**A0A287AV28 (Glycerol-3-phosphate dehydrogenase) in Sus scrofa**

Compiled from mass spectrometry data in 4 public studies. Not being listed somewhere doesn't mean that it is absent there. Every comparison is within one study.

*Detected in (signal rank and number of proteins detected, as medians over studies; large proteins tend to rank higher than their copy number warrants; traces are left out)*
  sperm	rank 130 of 1800 (1 study)
  sperm	rank 210 of 1700 (1 study)
  lung	rank 1500 of 6100 (1 study)
  pancreas	rank 3700 of 6000 (1 study)